== SoYb – Putative ATP-dependent RNA helicase SoYb, Drosophila melanogaster [Q9VL52] ==

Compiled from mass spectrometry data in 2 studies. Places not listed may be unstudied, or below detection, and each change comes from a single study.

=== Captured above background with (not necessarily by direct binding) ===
- Shu-FLAG pull-down vs luciferase-FLAG pull-down — anti-FLAG pull-downs from Drosophila melanogaster OSCs expressing Shu-FLAG vs anti-FLAG pull-downs from Drosophila melanogaster OSCs expressing luciferase-FLAG — quantified only in Shu-FLAG (n=3)
- Armi wild-type IP vs control IP — immunoprecipitates from DTME-crosslinked ovaries of Drosophila melanogaster — quantified only in Armi WT IP (n=3)
- Armi KA mutant IP vs control IP — immunoprecipitates from DTME-crosslinked ovaries of Drosophila melanogaster — quantified only in Armi KA IP (n=3)